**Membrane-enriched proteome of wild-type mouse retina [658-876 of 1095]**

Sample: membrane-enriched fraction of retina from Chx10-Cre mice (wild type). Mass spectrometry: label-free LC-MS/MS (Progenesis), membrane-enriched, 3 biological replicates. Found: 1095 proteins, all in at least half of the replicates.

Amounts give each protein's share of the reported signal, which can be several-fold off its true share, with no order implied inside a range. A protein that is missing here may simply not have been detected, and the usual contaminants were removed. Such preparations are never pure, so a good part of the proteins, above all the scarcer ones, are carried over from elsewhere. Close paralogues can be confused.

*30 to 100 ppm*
Abat (4-aminobutyrate aminotransferase, mitochondrial) [P61922]: annotated in: mitochondrion; Abhd6 (MGI Symbol) [ENSMUSP00000026313]; Acaa1b (3-ketoacyl-CoA thiolase B, peroxisomal) [Q8VCH0]: annotated in: peroxisome; Acaca (Acetyl-CoA carboxylase 1) [Q5SWU9]: annotated in: cytoplasm and cytosol; Acad8 (MGI Symbol) [ENSMUSP00000054370]; Acad9 (Complex I assembly factor ACAD9, mitochondrial) [Q8JZN5]: annotated in: mitochondrion; Actbl2 (Beta-actin-like protein 2) [Q8BFZ3]: annotated in: cytoplasm and cytoskeleton; Actr3 (Actin-related protein 3) [Q99JY9]: annotated in: cytoplasm and cytoskeleton; Agk (Acylglycerol kinase, mitochondrial) [Q9ESW4]: annotated in: mitochondrion; Ahcy (Adenosylhomocysteinase) [P50247]: annotated in: cytoplasm and melanosome; Aipl1 (Aryl-hydrocarbon-interacting protein-like 1) [Q924K1]: annotated in: cytoplasm and nucleus; AL646020.1 (Clone-based (Ensembl)) [ENSMUSP00000129340]; Anxa5 (Annexin A5) [P48036]; Apmap (Adipocyte plasma membrane-associated protein) [Q9D7N9]: annotated in: membrane; Arcn1 (Coatomer subunit delta) [Q5XJY5]: annotated in: cytoplasm and Golgi; Arf4 (ADP-ribosylation factor 4) [P61750]: annotated in: Golgi and membrane; Arf5 (ADP-ribosylation factor 5) [P84084]: annotated in: Golgi and cytoplasm.
Arf6 (ADP-ribosylation factor 6) [P62331]: annotated in: cytoplasm and cytosol; Arl6 (ADP-ribosylation factor-like protein 6) [O88848]: annotated in: cell projection and cilium membrane; Armc10 (Armadillo repeat-containing protein 10) [Q9D0L7]: annotated in: endoplasmic reticulum and mitochondrion; Atp2a1 (Sarcoplasmic/endoplasmic reticulum calcium ATPase 1) [Q8R429]: annotated in: endoplasmic reticulum and sarcoplasmic reticulum membrane; Atp6ap1 (V-type proton ATPase subunit S1) [Q9R1Q9]: annotated in: endoplasmic reticulum and cytoplasmic vesicle; BC016201 (MGI Symbol) [ENSMUSP00000090956]; BC017158 (MGI Symbol) [ENSMUSP00000033044]; Bcap31 (B-cell receptor-associated protein 31) [Q61335]: annotated in: endoplasmic reticulum; C1qbp (MGI Symbol) [ENSMUSP00000077612]; Cacna2d2 (Voltage-dependent calcium channel subunit alpha-2/delta-2) [Q6PHS9]: annotated in: membrane; Cav1 (Caveolin-1) [P49817]: annotated in: Golgi and cell membrane; Cdh2 (Cadherin-2) [P15116]: annotated in: cell membrane and sarcolemma; Cend1 (Cell cycle exit and neuronal differentiation protein 1) [Q9JKC6]: annotated in: membrane; Chtop (Chromatin target of PRMT1 protein) [Q9CY57]: annotated in: nucleus and nucleolus; Ckap5 (MGI Symbol) [ENSMUSP00000046263]; Clptm1 (Putative lipid scramblase CLPTM1) [Q8VBZ3]: annotated in: membrane; Cntfr (Ciliary neurotrophic factor receptor subunit alpha) [O88507]: annotated in: cell membrane.
Copg2 (Coatomer subunit gamma-2) [Q9QXK3]: annotated in: cytoplasm and cytosol; Cops7a (COP9 signalosome complex subunit 7a) [Q9CZ04]: annotated in: cytoplasm and nucleus; Cox15 (Heme A synthase COX15) [Q8BJ03]: annotated in: mitochondrion; Crmp1 (Dihydropyrimidinase-related protein 1) [P97427]: annotated in: cytoplasm and cytoskeleton; Cryaa (MGI Symbol) [ENSMUSP00000110146]; Crym (Ketimine reductase mu-crystallin) [O54983]: annotated in: cytoplasm; Cul3 (MGI Symbol) [ENSMUSP00000004478]; Cul5 (MGI Symbol) [ENSMUSP00000034529]; Cyb5 (MGI Symbol) [ENSMUSP00000025549]; Cyrib (CYFIP-related Rac1 interactor B) [Q921M7]: annotated in: membrane and mitochondrion; Dcps (m7GpppX diphosphatase) [Q9DAR7]: annotated in: cytoplasm and nucleus; Ddx21 (Nucleolar RNA helicase 2) [Q9JIK5]: annotated in: nucleus and nucleolus; Ddx46 (MGI Symbol) [ENSMUSP00000133245]; Dhcr7 (7-dehydrocholesterol reductase) [O88455]: annotated in: endoplasmic reticulum; Dhx15 (ATP-dependent RNA helicase DHX15) [O35286]: annotated in: nucleus and nucleolus; Dmxl2 (DmX-like protein 2) [Q8BPN8]: annotated in: cytoplasmic vesicle and secretory vesicle; Dpm1 (MGI Symbol) [ENSMUSP00000104816].
Dpysl4 (MGI Symbol) [ENSMUSP00000026551]; Echs1 (Enoyl-CoA hydratase, mitochondrial) [Q8BH95]: annotated in: mitochondrion; Ehd3 (EH domain-containing protein 3) [Q9QXY6]: annotated in: recycling endosome membrane and cell membrane; Eif2s1 (Eukaryotic translation initiation factor 2 subunit 1) [Q6ZWX6]: annotated in: cytoplasm and stress granule; Eif3c (Eukaryotic translation initiation factor 3 subunit C) [Q8R1B4]: annotated in: cytoplasm; Eif3l (Eukaryotic translation initiation factor 3 subunit L) [Q8QZY1]: annotated in: cytoplasm; Eif4a3 (Eukaryotic initiation factor 4A-III) [Q91VC3]: annotated in: nucleus and cytoplasm; Emc1 (ER membrane protein complex subunit 1) [Q8C7X2]: annotated in: endoplasmic reticulum; Emc3 (ER membrane protein complex subunit 3) [Q99KI3]: annotated in: endoplasmic reticulum; Endod1 (MGI Symbol) [ENSMUSP00000045861]; ENSMUSP00000039178; Epb41l3 (Band 4.1-like protein 3) [Q9WV92]: annotated in: cytoplasm and cytoskeleton; Epm2aip1 (EPM2A-interacting protein 1) [Q8VEH5]: annotated in: endoplasmic reticulum; Eprs1 (Bifunctional glutamate/proline--tRNA ligase) [Q8CGC7]: annotated in: cytoplasm and cytosol; Fam120c (Constitutive coactivator of PPAR-gamma-like protein 2) [Q8C3F2]; Fam98b (Protein FAM98B) [Q80VD1]: annotated in: nucleus and cytoplasm; Fbl (rRNA 2'-O-methyltransferase fibrillarin) [P35550]: annotated in: nucleus and nucleolus.
Fyttd1 (UAP56-interacting factor) [Q91Z49]: annotated in: nucleus and nucleoplasm; Gabbr1 (Gamma-aminobutyric acid type B receptor subunit 1) [Q9WV18]: annotated in: cell membrane and postsynaptic cell membrane; Gbe1 (MGI Symbol) [ENSMUSP00000023393]; Gde1 (Glycerophosphodiester phosphodiesterase 1) [Q9JL56]: annotated in: cell membrane and cytoplasmic vesicle membrane; Get3 (ATPase GET3) [O54984]: annotated in: cytoplasm and endoplasmic reticulum; Ggt7 (Glutathione hydrolase 7) [Q99JP7]: annotated in: membrane; Gnb5 (Guanine nucleotide-binding protein subunit beta-5) [P62881]: annotated in: membrane; Gng12 (Guanine nucleotide-binding protein G(I)/G(S)/G(O) subunit gamma-12) [Q9DAS9]: annotated in: cell membrane; Gorasp2 (Golgi reassembly-stacking protein 2) [Q99JX3]: annotated in: Golgi and endoplasmic reticulum; Got1 (Aspartate aminotransferase, cytoplasmic) [P05201]: annotated in: cytoplasm; Gria2 (MGI Symbol) [ENSMUSP00000074787]; Gstt1 (Glutathione S-transferase theta-1) [Q64471]: annotated in: cytoplasm and nucleus; Gtpbp1 (GTP-binding protein 1) [O08582]: annotated in: cytoplasm; Gucy1a1 (Guanylate cyclase soluble subunit alpha-1) [Q9ERL9]: annotated in: cytoplasm; Gucy2f (Retinal guanylyl cyclase 2) [Q5SDA5]: annotated in: membrane and photoreceptor outer segment membrane; H2bu2 (H2B.U histone 2) [Q9D2U9]: annotated in: nucleus and chromosome; Hnrnph1 (Heterogeneous nuclear ribonucleoprotein H) [O35737]: annotated in: nucleus and nucleoplasm.
Hspa1a (Heat shock 70 kDa protein 1A) [Q61696]: annotated in: cytoplasm and nucleus; Hspg2 (MGI Symbol) [ENSMUSP00000030547]; Huwe1 (MGI Symbol) [ENSMUSP00000026292]; Iars2 (Isoleucine--tRNA ligase, mitochondrial) [Q8BIJ6]: annotated in: mitochondrion; Iglon5 (IgLON family member 5) [Q8HW98]: annotated in: secreted; Inpp1 (Inositol polyphosphate 1-phosphatase) [P49442]; Iqsec1 (MGI Symbol) [ENSMUSP00000042960]; Jagn1 (Protein jagunal homolog 1) [Q5XKN4]: annotated in: endoplasmic reticulum; Kcnd3 (A-type voltage-gated potassium channel KCND3) [Q9Z0V1]: annotated in: cell membrane and sarcolemma; Kcnv2 (Potassium voltage-gated channel subfamily V member 2) [Q8CFS6]: annotated in: cell membrane; Kdsr (3-ketodihydrosphingosine reductase) [Q6GV12]: annotated in: endoplasmic reticulum; Khsrp (Far upstream element-binding protein 2) [Q3U0V1]: annotated in: nucleus and cytoplasm; Kif1a (MGI Symbol) [ENSMUSP00000084029]; Kifbp (KIF-binding protein) [Q6ZPU9]: annotated in: cytoplasm and cytoskeleton; Kpna2 (Importin subunit alpha-1) [P52293]: annotated in: cytoplasm and nucleus; Kras (GTPase KRas) [P32883]: annotated in: cell membrane and endomembrane system; Krt18 (Keratin, type I cytoskeletal 18) [P05784]: annotated in: nucleus and cytoplasm.
Ktn1 (MGI Symbol) [ENSMUSP00000022391]; Lamb2 (Laminin subunit beta-2) [Q61292]: annotated in: secreted and extracellular space; Ldhb (L-lactate dehydrogenase B chain) [P16125]: annotated in: cytoplasm and mitochondrion; Lman2 (Vesicular integral-membrane protein VIP36) [Q9DBH5]: annotated in: Golgi; Lpcat1 (Lysophosphatidylcholine acyltransferase 1) [Q3TFD2]: annotated in: endoplasmic reticulum and Golgi; Lrpprc (Leucine-rich PPR motif-containing protein, mitochondrial) [Q6PB66]: annotated in: mitochondrion and nucleus; Luc7l3 (Luc7-like protein 3) [Q5SUF2]: annotated in: nucleus; Madd (MGI Symbol) [ENSMUSP00000069350]; Maoa (Amine oxidase [flavin-containing] A) [Q64133]: annotated in: mitochondrion; Map6 (Microtubule-associated protein 6) [Q7TSJ2]: annotated in: cytoplasm and cytoskeleton; Marcks (Myristoylated alanine-rich C-kinase substrate) [P26645]: annotated in: cell membrane and cytoplasm; Mars1 (Methionine--tRNA ligase, cytoplasmic) [Q68FL6]: annotated in: cytoplasm and cytosol; Mfn2 (Mitofusin-2) [Q80U63]: annotated in: mitochondrion; Mybbp1a (Myb-binding protein 1A) [Q7TPV4]: annotated in: nucleus and nucleolus; Myh9 (Myosin-9) [Q8VDD5]: annotated in: cytoplasm and cytoskeleton; Napa (Alpha-soluble NSF attachment protein) [Q9DB05]: annotated in: cell membrane; Nars (MGI Symbol) [ENSMUSP00000025483].
Ncbp1 (Nuclear cap-binding protein subunit 1) [Q3UYV9]: annotated in: nucleus and cytoplasm; Ncdn (Neurochondrin) [Q9Z0E0]: annotated in: cytoplasm and cytosol; Nckap1 (Nck-associated protein 1) [P28660]: annotated in: cell membrane and cell projection; Ndufs8 (NADH dehydrogenase [ubiquinone] iron-sulfur protein 8, mitochondrial) [Q8K3J1]: annotated in: mitochondrion; Nefl (Neurofilament light polypeptide) [P08551]: annotated in: cell projection and axon; Nme3 (Nucleoside diphosphate kinase 3) [Q9WV85]: annotated in: mitochondrion and cytoplasm; Nnt (MGI Symbol) [ENSMUSP00000070564]; Nomo1 (BOS complex subunit NOMO1) [Q6GQT9]: annotated in: endoplasmic reticulum; Nr2e3 (Photoreceptor-specific nuclear receptor) [Q9QXZ7]: annotated in: nucleus; Nup155 (MGI Symbol) [ENSMUSP00000022742]; Nup205 (MGI Symbol) [ENSMUSP00000039656]; Nup210 (Nuclear pore membrane glycoprotein 210) [Q9QY81]: annotated in: nucleus and nuclear pore complex; Ogdh (2-oxoglutarate dehydrogenase complex component E1) [Q60597]: annotated in: mitochondrion and nucleus; Pabpc1 (Polyadenylate-binding protein 1) [P29341]: annotated in: cytoplasm and stress granule; Pak2 (Serine/threonine-protein kinase PAK 2) [Q8CIN4]: annotated in: cytoplasm and nucleus; Pck2 (MGI Symbol) [ENSMUSP00000038555]; Pcmtd2 (Protein-L-isoaspartate O-methyltransferase domain-containing protein 2) [Q8BHD8]: annotated in: cytoplasm.
Pdcd6ip (Programmed cell death 6-interacting protein) [Q9WU78]: annotated in: cytoplasm and cytosol; Pdhb (Pyruvate dehydrogenase E1 component subunit beta, mitochondrial) [Q9D051]: annotated in: mitochondrion; Pdia6 (MGI Symbol) [ENSMUSP00000052912]; Pds5b (Sister chromatid cohesion protein PDS5 homolog B) [Q4VA53]: annotated in: nucleus; Pdxdc1 (MGI Symbol) [ENSMUSP00000023361]; Picalm (Phosphatidylinositol-binding clathrin assembly protein) [Q7M6Y3]: annotated in: cell membrane and membrane; Pigg (MGI Symbol) [ENSMUSP00000031189]; Pigs (GPI-anchor transamidase component PIGS) [Q6PD26]: annotated in: endoplasmic reticulum; Plgrkt (Plasminogen receptor (KT)) [Q9D3P8]: annotated in: cell membrane; Ppme1 (Protein phosphatase methylesterase 1) [Q8BVQ5]; Prdx6 (MGI Symbol) [ENSMUSP00000071636]; Preb (Guanine nucleotide-exchange factor SEC12) [Q9WUQ2]: annotated in: endoplasmic reticulum and nucleus; Prkacb (cAMP-dependent protein kinase catalytic subunit beta) [P68181]: annotated in: cytoplasm and cell membrane; Psmc2 (26S proteasome regulatory subunit 7) [P46471]: annotated in: cytoplasm; Psmd1 (26S proteasome non-ATPase regulatory subunit 1) [Q3TXS7]; Psmd11 (26S proteasome non-ATPase regulatory subunit 11) [Q8BG32]; Ptbp1 (Polypyrimidine tract-binding protein 1) [P17225]: annotated in: nucleus.
Ptprs (MGI Symbol) [ENSMUSP00000025037]; Rab21 (Ras-related protein Rab-21) [P35282]: annotated in: endoplasmic reticulum and Golgi; Rab28 (Ras-related protein Rab-28) [Q99KL7]: annotated in: cell membrane and cytoplasm; Rab39b (Ras-related protein Rab-39B) [Q8BHC1]: annotated in: cell membrane and cytoplasmic vesicle membrane; Rab5a (Ras-related protein Rab-5A) [Q9CQD1]: annotated in: cell membrane and early endosome membrane; Rab5b (Ras-related protein Rab-5B) [P61021]: annotated in: cell membrane and early endosome membrane; Rab8a (Ras-related protein Rab-8A) [P55258]: annotated in: cell membrane and Golgi; Ranbp2 (E3 SUMO-protein ligase RanBP2) [Q9ERU9]: annotated in: nucleus and nuclear pore complex; Rdh11 (MGI Symbol) [ENSMUSP00000082352]; Rogdi (Protein rogdi homolog) [Q3TDK6]: annotated in: nucleus and presynapse; Rph3a (Rabphilin-3A) [P47708]: annotated in: cytoplasmic vesicle and secretory vesicle; Rpl15 (Large ribosomal subunit protein eL15) [Q9CZM2]: annotated in: cytoplasm; Rpl26 (Large ribosomal subunit protein uL24) [P61255]: annotated in: cytoplasm; Rpl35 (Large ribosomal subunit protein uL29) [Q6ZWV7]: annotated in: cytoplasm; Rps23 (Small ribosomal subunit protein uS12) [P62267]: annotated in: cytoplasm and cytosol; Rpsa (Small ribosomal subunit protein uS2) [P14206]: annotated in: cell membrane and cytoplasm; Rs1 (Retinoschisin) [Q9Z1L4]: annotated in: secreted and cell membrane.
Rsl1d1 (MGI Symbol) [ENSMUSP00000068288]; RtcA (RNA 3'-terminal phosphate cyclase) [Q9D7H3]: annotated in: nucleus and nucleoplasm; Rtn1 (MGI Symbol) [ENSMUSP00000021497]; Sart3 (Spliceosome associated factor 3, U4/U6 recycling protein) [Q9JLI8]: annotated in: nucleus and nucleoplasm; Sec11a (Signal peptidase complex catalytic subunit SEC11A) [Q9R0P6]: annotated in: endoplasmic reticulum; Septin5 (Septin-5) [Q9Z2Q6]: annotated in: cytoplasm and cytoskeleton; Sf3a1 (Splicing factor 3A subunit 1) [Q8K4Z5]: annotated in: nucleus; Sf3b2 (Splicing factor 3B subunit 2) [Q3UJB0]: annotated in: nucleus; Sfpq (Splicing factor, proline- and glutamine-rich) [Q8VIJ6]: annotated in: nucleus and cytoplasm; Slc16a3 (Monocarboxylate transporter 4) [P57787]: annotated in: cell membrane and basolateral cell membrane; Slc25a25 (Mitochondrial adenyl nucleotide antiporter SLC25A25) [A2ASZ8]: annotated in: mitochondrion; Slc25a33 (Solute carrier family 25 member 33) [Q3TZX3]: annotated in: mitochondrion; Slc27a4 (Long-chain fatty acid transport protein 4) [Q91VE0]: annotated in: endoplasmic reticulum; Slc4a8 (Electroneutral sodium bicarbonate exchanger 1) [Q8JZR6]: annotated in: cell membrane and apical cell membrane; Slc8a1 (MGI Symbol) [ENSMUSP00000067975]; Smarca5 (SWI/SNF-related matrix-associated actin-dependent regulator of chromatin subfamily A member 5) [Q91ZW3]: annotated in: nucleus and chromosome; Smc3 (Structural maintenance of chromosomes protein 3) [Q9CW03]: annotated in: nucleus and chromosome.
Sncb (Beta-synuclein) [Q91ZZ3]: annotated in: cytoplasm; Srprb (Signal recognition particle receptor subunit beta) [P47758]: annotated in: endoplasmic reticulum; Stam (MGI Symbol) [ENSMUSP00000028050]; Stt3b (MGI Symbol) [ENSMUSP00000035010]; Stx12 (Syntaxin-12) [Q9ER00]: annotated in: endosome membrane and Golgi; Sympk (Symplekin) [Q80X82]: annotated in: cytoplasm and cytoskeleton; Tdrd7 (MGI Symbol) [ENSMUSP00000038060]; Tfrc (Transferrin receptor protein 1) [Q62351]: annotated in: cell membrane and melanosome; Timm29 (Mitochondrial import inner membrane translocase subunit Tim29) [Q8BGX2]: annotated in: mitochondrion; Timm44 (Mitochondrial import inner membrane translocase subunit TIM44) [O35857]: annotated in: mitochondrion; Timm50 (Mitochondrial import inner membrane translocase subunit TIM50) [Q9D880]: annotated in: mitochondrion; Tm9sf3 (MGI Symbol) [ENSMUSP00000025989]; Tmcc2 (Transmembrane and coiled-coil domains protein 2) [Q80W04]: annotated in: endoplasmic reticulum; Tmed9 (MGI Symbol) [ENSMUSP00000075345]; Tmem33 (Transmembrane protein 33) [Q9CR67]: annotated in: endoplasmic reticulum and melanosome; Tmx2 (Thioredoxin-related transmembrane protein 2) [Q9D710]: annotated in: endoplasmic reticulum and mitochondrion; Tmx3 (Protein disulfide-isomerase TMX3) [Q8BXZ1]: annotated in: endoplasmic reticulum.
Tmx4 (Thioredoxin-related transmembrane protein 4) [Q8C0L0]: annotated in: nucleus and endoplasmic reticulum; Tor1aip1 (Torsin-1A-interacting protein 1) [Q921T2]: annotated in: nucleus; Tsnax (Translin-associated protein X) [Q9QZE7]: annotated in: cytoplasm and perinuclear region; Ube2n (Ubiquitin-conjugating enzyme E2 N) [P61089]: annotated in: nucleus and cytoplasm; Uchl1 (Ubiquitin carboxyl-terminal hydrolase isozyme L1) [Q9R0P9]: annotated in: cytoplasm and endoplasmic reticulum; Wdr1 (WD repeat-containing protein 1) [O88342]: annotated in: cytoplasm and cytoskeleton; Wfs1 (Wolframin) [P56695]: annotated in: endoplasmic reticulum and cytoplasmic vesicle; Xpo7 (Exportin-7) [Q9EPK7]: annotated in: cytoplasm and nucleus; Ykt6 (Synaptobrevin homolog YKT6) [Q9CQW1]: annotated in: cytoplasm and cytosol; Ywhah (14-3-3 protein eta) [P68510]: annotated in: cytoplasm; Znf385a (Zinc finger protein 385A) [Q8VD12]: annotated in: cytoplasm and nucleus.

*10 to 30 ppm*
Ddx42 (ATP-dependent RNA helicase DDX42) [Q810A7]: annotated in: cytoplasm and nucleus; Esrrb (Steroid hormone receptor ERR2) [Q61539]: annotated in: nucleus and cytoplasm; Gpd2 (Glycerol-3-phosphate dehydrogenase, mitochondrial) [Q64521]: annotated in: mitochondrion; Pcyox1 (Prenylcysteine oxidase 1) [Q9CQF9]: annotated in: lysosome.